Enterococcus faecalis Large ribosomal subunit protein bL17 (rplQ)

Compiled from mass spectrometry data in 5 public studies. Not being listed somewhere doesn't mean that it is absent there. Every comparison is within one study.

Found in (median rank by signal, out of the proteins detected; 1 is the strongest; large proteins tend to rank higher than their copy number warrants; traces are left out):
cultured cells  no. 120 of 1700 (3 studies, 39 to 120)
biofilm (Proteus mirabilis with Enterococcus faecalis)  no. 450 of 5000 (1 study)

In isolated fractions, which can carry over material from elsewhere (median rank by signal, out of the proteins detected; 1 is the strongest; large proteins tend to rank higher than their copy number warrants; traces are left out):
cultured cells, soluble fraction  no. 55 of 1500 (1 study)